**Phosphoserine**

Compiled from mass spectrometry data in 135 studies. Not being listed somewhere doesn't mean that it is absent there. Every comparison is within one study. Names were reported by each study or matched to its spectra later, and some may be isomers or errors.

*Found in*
* infected red blood cells (Plasmodium falciparum with Homo sapiens)	10 studies
* blood plasma (Homo sapiens)	5 studies
* K562 cells (Homo sapiens)	4 studies
* liver (Homo sapiens)	3 studies
* brain (Mus musculus)	3 studies
* liver (Mus musculus)	3 studies
* spleen (Mus musculus)	3 studies
* bone marrow-derived macrophages (Mus musculus)	3 studies
* cultured cells (Saccharomyces cerevisiae)	3 studies
* L1 larva (Caenorhabditis elegans)	2 studies
* larva (Danio rerio)	2 studies
* pancreas (Homo sapiens)	2 studies
* skeletal muscle (Homo sapiens)	2 studies
* U2OS cells (Homo sapiens)	2 studies
* MDA-MB-231 cells (Homo sapiens)	2 studies
* HEK293T cells (Homo sapiens)	2 studies
* HEK293 cells (Homo sapiens)	2 studies
* bone marrow (Mus musculus)	2 studies
* skeletal muscle (Mus musculus)	2 studies
* RAW264.7 cells (Mus musculus)	2 studies
* blood plasma (Mus musculus)	2 studies
* feces (Mus musculus)	2 studies
* CD8+ T cells (Mus musculus)	2 studies
* retina (Mus musculus)	2 studies
* frontal cortex (Mus musculus)	2 studies
* hippocampus (Rattus norvegicus)	2 studies
* liver (Rattus norvegicus)	2 studies
* lung (Rattus norvegicus)	2 studies
* cultured cells (Acinetobacter johnsonii)	1 study
* cultured cells (Acinetobacter radioresistens)	1 study
* blood plasma (Bos taurus)	1 study
* uterine fluid (Bos taurus)	1 study
* cultured cells (Candida albicans)	1 study
* CHO cells (Cricetulus griseus)	1 study
* embryo (Danio rerio)	1 study
* liver (Danio rerio)	1 study
* cultured cells (Escherichia coli)	1 study
* melanoma cells (Homo sapiens)	1 study
* PC-3 cells (Homo sapiens)	1 study
* HTR-8/SVneo cells (Homo sapiens)	1 study
* fibroblasts (Homo sapiens)	1 study
* OVCAR-8 cells (Homo sapiens)	1 study
* NCI/ADR-RES cells (Homo sapiens)	1 study
* saliva (Homo sapiens)	1 study
* induced neurons (Homo sapiens)	1 study
* HOG cells (Homo sapiens)	1 study
* BIN-67 cells (Homo sapiens)	1 study
* UOK262 cells (Homo sapiens)	1 study
* left ventricle (Homo sapiens)	1 study
* prostate tumor xenograft (Homo sapiens with Mus musculus)	1 study
* blood serum (Homo sapiens)	1 study
* esophagus (Homo sapiens)	1 study
* KURAMOCHI cells (Homo sapiens)	1 study
* primary tumor (Homo sapiens)	1 study
* metastatic tumor (Homo sapiens)	1 study
* glioblastoma cells (Homo sapiens)	1 study
* feces (Homo sapiens)	1 study
* skin-derived cells (Homo sapiens)	1 study
* CAL-120 cells (Homo sapiens)	1 study
* HCC1806 cells (Homo sapiens)	1 study
* Hs 578T cells (Homo sapiens)	1 study
* MCF7 cells (Homo sapiens)	1 study
* SUM159PT cells (Homo sapiens)	1 study
* pulmonary artery smooth muscle cells (Homo sapiens)	1 study
* MIA PaCa-2 cells (Homo sapiens)	1 study
* blood (Homo sapiens)	1 study
* platelets (Homo sapiens)	1 study
* natural killer cells (Homo sapiens)	1 study
* A-498 cells (Homo sapiens)	1 study
* UMRC-2 cells (Homo sapiens)	1 study
* UMRC-6 cells (Homo sapiens)	1 study
* iPSC-derived forebrain neurons (Homo sapiens)	1 study
* iPSC-derived forebrain excitatory neurons (Homo sapiens)	1 study
* 143B cells (Homo sapiens)	1 study
* 143B cells (Homo sapiens with Saccharomyces cerevisiae)	1 study
* SEM cells from CNS (Homo sapiens)	1 study
* SEM cells (Homo sapiens)	1 study
* liver (Macaca fascicularis)	1 study
* blood serum (Macaca fascicularis)	1 study
* hepatic portal vein serum (Macaca fascicularis)	1 study
* hindbrain (Mus musculus)	1 study
* NIH-3T3 cells (Mus musculus)	1 study
* glioblastoma neurospheres (Mus musculus)	1 study
* RAW264.7 cells (Mus musculus with murine norovirus 1)	1 study
* tumor interstitial fluid (Mus musculus)	1 study
* quadriceps muscle (Mus musculus)	1 study
* cecal contents (Mus musculus)	1 study
* soft tissue sarcoma (Mus musculus)	1 study
* podocytes (Mus musculus)	1 study
* CD4+ T cells (Mus musculus)	1 study
* peritoneal macrophages (Mus musculus)	1 study
* peritoneal macrophages (Mus musculus with Homo sapiens)	1 study
* stress erythroid progenitors (Mus musculus)	1 study
* duodenum (Mus musculus)	1 study
* colon (Mus musculus)	1 study
* lung (Mus musculus)	1 study
* skeletal muscle (tibialis anterior) (Mus musculus)	1 study
* skeletal muscle (upper arm) (Mus musculus)	1 study
* 4T1 cells (Mus musculus)	1 study
* hematopoietic stem and progenitor cells (Mus musculus)	1 study
* Fh1fl/fl cells (Mus musculus)	1 study
* Fh1-/- cells (Mus musculus)	1 study
* kidney epithelial cells (Mus musculus)	1 study
* cerebral cortex (Mus musculus)	1 study
* tumor-associated myeloid cells (Mus musculus)	1 study
* choroid plexus (Mus musculus)	1 study
* hippocampus (Mus musculus)	1 study
* cultured kidney cells (Mus musculus)	1 study
* fetal brain (Mus musculus)	1 study
* fetal heart (Mus musculus)	1 study
* fetal liver (Mus musculus)	1 study
* placenta (Mus musculus)	1 study
* heart (Mus musculus)	1 study
* MEL cells (Mus musculus)	1 study
* colon mucosa (Mus musculus)	1 study
* CAR-T cells (Mus musculus)	1 study
* pancreas (Mus musculus)	1 study
* thymus (Mus musculus)	1 study
* microglia (Mus musculus)	1 study
* kidney (Mus musculus)	1 study
* extensor digitorum longus muscle (Mus musculus)	1 study
* soleus muscle (Mus musculus)	1 study
* HY15549 cells (Mus musculus)	1 study
* natural killer cells (Mus musculus)	1 study
* astrocytes (Mus musculus)	1 study
* infected red blood cells (Plasmodium falciparum)	1 study
* cultured cells (Porphyromonas gingivalis)	1 study
* hypothalamus (Rattus norvegicus)	1 study
* retina (Rattus norvegicus)	1 study
* esophageal epithelium (Rattus norvegicus)	1 study
* gastrocnemius muscle (Rattus norvegicus)	1 study
* heart (Rattus norvegicus)	1 study
* kidney (Rattus norvegicus)	1 study
* brown adipose tissue (Rattus norvegicus)	1 study
* white adipose tissue (Rattus norvegicus)	1 study
* whole tadpole (Xenopus tropicalis)	1 study
* feces (microbial community with Mus musculus)	1 study

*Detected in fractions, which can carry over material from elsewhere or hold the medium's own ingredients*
* cultured cells, culture medium (Acinetobacter johnsonii)	1 study
* cultured cells, culture medium (Acinetobacter radioresistens)	1 study
* cultured cells, culture medium (Acutalibacter muris)	1 study
* cultured cells, culture medium (Akkermansia muciniphila)	1 study
* cultured cells, culture medium (Bacteroides caecimuris)	1 study
* cultured cells, culture medium (Bifidobacterium animalis)	1 study
* cultured cells, culture medium (Blautia coccoides)	1 study
* cultured cells, culture medium (Clostridium innocuum)	1 study
* cultured cells, culture medium (Enterocloster clostridioformis)	1 study
* cultured cells, culture medium (Enterococcus faecalis)	1 study
* cultured cells, culture medium (Flavonifractor plautii)	1 study
* cardiac fibroblasts, culture medium (Homo sapiens)	1 study
* cultured cells, culture medium (Limosilactobacillus reuteri)	1 study
* cultured cells, culture medium (Muribaculum intestinale)	1 study
* cultured cells, culture medium (Turicimonas muris)	1 study

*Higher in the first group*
* 4T1-SkM subline vs parental 4T1 — mouse 4T1 breast cancer cells — 2.3-fold (n=3)
* JX06 vs no JX06, both LPS-primed and ATP-stimulated — bone marrow-derived macrophages from mice, cultured with L929-conditioned medium — 1.8-fold (n=4)
* IL-4 (20 ng/ml, 16 h) vs untreated, in wild-type — bone marrow-derived macrophages from C57BL/6J mice — 1.6-fold (n=4)
* 11 Gy irradiation vs not irradiated, both after saline infusion — colon of mice — 1.8-fold (n=4)
* Bacteroides caecimuris culture vs uninoculated medium — culture supernatant of Bacteroides caecimuris grown anaerobically in modified BHI broth vs uninoculated modified BHI broth processed like culture supernatants — 2.3-fold (n=4)
* Acutalibacter muris culture vs uninoculated medium — culture supernatant of Acutalibacter muris grown anaerobically in modified BHI broth vs uninoculated modified BHI broth processed like culture supernatants — 1.7-fold (n=4)
* Muribaculum intestinale culture vs uninoculated medium — culture supernatant of Muribaculum intestinale grown anaerobically in modified BHI broth vs uninoculated modified BHI broth processed like culture supernatants — 3.8-fold (n=4)
* Flavonifractor plautii culture vs uninoculated medium — culture supernatant of Flavonifractor plautii grown anaerobically in modified BHI broth vs uninoculated modified BHI broth processed like culture supernatants — 2-fold (n=4); this study has 2 more such comparisons
* BAY 2402234 vs DMSO, in empty-vector cells — human HOG oligodendroglioma cells expressing empty vector — 8.4-fold (n=8)
* BAY 2402234 vs DMSO, in IDH1 R132H cells — human HOG oligodendroglioma cells expressing IDH1 R132H — 6.1-fold (n=8)
* 100 nM folic acid for 4 days vs 2,000 nM folic acid — human K562 cells — 1.5-fold (n=4)
* 100 nM vs 2000 nM folic acid for 6 days, both with vehicle — human K562 cells — 3.5-fold (n=4)
* GF109203X (5 µM, 6 days) vs vehicle, both in 2000 nM folic acid — human K562 cells — 1.6-fold (n=4)
* p38 gamma knockdown vs scrambled control — human MDA-MB-231 breast cancer cells — 2-fold (n=10)
* hSPAR overexpression vs empty vector — human MDA-MB-231 breast cancer cells — 1.5-fold (n=3)
* 100 nM vs 2000 nM folic acid, both with vehicle — mouse erythroleukemia (MEL) cells — 11-fold (n=4)
* GF109203X vs vehicle, both at 2000 nM folic acid — mouse erythroleukemia (MEL) cells — 16-fold (n=4)
* GF109203X vs vehicle, both at 100 nM folic acid — mouse erythroleukemia (MEL) cells — 1.6-fold (n=4)
* 3 days IL-2/IL-15 culture vs freshly isolated — primary NK cells isolated from mouse spleen — 3.9-fold (n=3)
* Pgc1-alpha overexpression vs Tug1 knockdown alone — differentiated mouse podocyte cell line cells — 2.9-fold (n=3)
* radiation plus nanoparticle therapy vs radiation alone — Gr1-positive tumor-associated myeloid cells isolated by magnetic beads from brain tumors of glioma-bearing mice — 1.8-fold (n=3)
* PRDX1 knockout vs wild type, both untreated — human U2OS PRDX1 knockout cells vs human U2OS osteosarcoma cells — 1.9-fold (n=3)
* AP20187 4 h vs vehicle, wild-type ATF4 — human U2OS osteosarcoma cells with AP20187-dimerizable PERK — 1.5-fold (n=3)
* AP20187 8 h vs vehicle, wild-type ATF4 — human U2OS osteosarcoma cells with AP20187-dimerizable PERK — 1.5-fold (n=3)
* AP20187 24 h vs vehicle, wild-type ATF4 — human U2OS osteosarcoma cells with AP20187-dimerizable PERK — 2.4-fold (n=3)
* AP20187 24 h vs vehicle, ATF4 knockout — human U2OS osteosarcoma cells with AP20187-dimerizable PERK — 2.7-fold (n=3); this study has 2 more such comparisons
* cows with metritis vs matched cows without metritis, on the day of metritis diagnosis — uterine fluid of Holstein dairy cows — 2.3-fold (n=52)

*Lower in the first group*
* antimycin and myxothiazol (24 h) vs ethanol vehicle, in wild-type cells — human 143B osteosarcoma cells — 2.3-fold (n=3)
* antimycin and myxothiazol (24 h) vs ethanol vehicle, in ScURA-expressing cells — human 143B osteosarcoma cells — 1.9-fold (n=3)
* serine-free vs serine-replete medium, in wild-type cells — activated CD8+ T cells from mouse spleen and lymph nodes, cultured in vitro — 8.1-fold (n=3)
* GOT1 knockout vs wild type, in serine-replete medium — activated CD8+ T cells from mouse spleen and lymph nodes, cultured in vitro — 24-fold (n=3)
* serine-free vs serine-replete medium, in GOT1 knockout cells — activated CD8+ T cells from mouse spleen and lymph nodes, cultured in vitro — 1.9-fold (n=3)
* GOT1 knockout vs wild type, in serine-free medium — activated CD8+ T cells from mouse spleen and lymph nodes, cultured in vitro — 5.6-fold (n=3)
* G6pd knockout vs G6pd control — activated splenic naive CD8+ T cells from male C57BL/6J mice, cultured with anti-CD3, anti-CD28 and IL-2 for 24 h — 46-fold (n=3)
* Pgd knockout vs Pgd flox/flox control — activated splenic CD8+ T cells from mice, cultured 24 h with anti-CD3, anti-CD28 and IL-2 — 1.7-fold (n=3)
* 15 h methionine removal vs 0 h (methionine-supplemented) — met6 knockout Saccharomyces cerevisiae CEN.PK cells — 4.3-fold (n=3)
* 4 h after SAM withdrawal vs 0 h — SAM1 SAM2 double-knockout Saccharomyces cerevisiae cells (CEN.PK) — 3-fold (n=3)
* 6 h after SAM withdrawal vs 0 h — SAM1 SAM2 double-knockout Saccharomyces cerevisiae cells (CEN.PK) — 2.3-fold (n=3)
* 15 h after SAM withdrawal vs 0 h — SAM1 SAM2 double-knockout Saccharomyces cerevisiae cells (CEN.PK) — 2.9-fold (n=3)
* curcumin vs untreated, 24 h anaerobic growth in TSB — Porphyromonas gingivalis ATCC 33277 cells grown in TSB — 2.7-fold (n=3)
* 5 nM rotenone vs vehicle (DMSO) — whole zebrafish embryos at 48 h post-fertilization — 6.9-fold (n=3)
* Fh1 knockout vs Fh1fl/fl, both with non-targeting siRNA — mouse Fh1-/- kidney-derived cell clones CL1 and CL19 vs mouse Fh1fl/fl kidney-derived cells — 11-fold (n=5)
* SNAT2 knockout (no doxycycline) vs SNAT2 re-expressed (doxycycline) — mouse HY15549 iSNAT2 KPC pancreatic cancer cells (endogenous Slc38a2 deleted, dox-inducible human SLC38A2) — 3.6-fold (n=5)
* fragile X syndrome vs isogenic control — human iPSC-derived forebrain excitatory neurons after 4 weeks of maturation — 16-fold (n=3)
* Fragile X syndrome vs CRISPR-corrected isogenic control — iPSC-derived forebrain excitatory neurons differentiated in culture for 4 weeks — 6.1-fold (n=5)
* 100 nM folic acid vs 2,000 nM folic acid (6 days) — human K562 cells cultured in RPMI — 1.6-fold (n=4)
* GF109203X (5 µM, 6 days) vs vehicle, both in 100 nM folic acid — human K562 cells — 1.9-fold (n=4)
* 24-month-old vs 3-month-old — kidney of female C57BL/6NCrl mice — 1.6-fold (n=7)
* 24-month-old vs 3-month-old — kidney of male C57BL/6NCrl mice — 1.7-fold (n=7)
* Fh1 knockout vs Fh1 floxed, both with Cas9 only — Fh1 floxed mouse kidney epithelial cells expressing Cas9 — 2.3-fold (n=3)
* Fh1 knockout vs Fh1 floxed, both with Cas9 only — Fh1 floxed mouse kidney epithelial cells expressing Cas9 — 5-fold (n=3)
* starvation (4 h) vs feeding (4 h), both empty vector RNAi — L1 larvae of Caenorhabditis elegans — 2.4-fold (n=3)
* chemoresistant NCI/ADR-RES vs chemosensitive parental OVCAR-8 cells — human NCI/ADR-RES cancer cells vs human OVCAR-8 ovarian cancer cells — 2.3-fold (n=4)
* Tug1 knockdown vs pLKO control — differentiated mouse podocyte cell line cells — 3.3-fold (n=3)
* idiopathic pulmonary arterial hypertension vs control — primary human pulmonary artery smooth muscle cells grown in culture — 9.5-fold (n=5)
* compound C6 deubiquitinase inhibitor vs DMSO vehicle — mouse RAW macrophage cells — 2-fold (n=5)
* 7 Gy irradiation vs not irradiated, both saline-infused — spleen of mice — 2.1-fold (n=4)
* 8 Gy irradiation vs not irradiated, both saline-infused — spleen of mice — 1.8-fold (n=4)
* 9 Gy irradiation vs not irradiated, both saline-infused — spleen of mice — 2.3-fold (n=4)
* 10 Gy irradiation vs not irradiated, both saline-infused — spleen of mice — 2-fold (n=4)
* 11 Gy irradiation vs not irradiated, both saline-infused — spleen of mice — 1.9-fold (n=4)
* human IMPDH2 S160del overexpression vs uninjected — whole stage 41 Xenopus tropicalis tadpoles — 2.2-fold (n=5)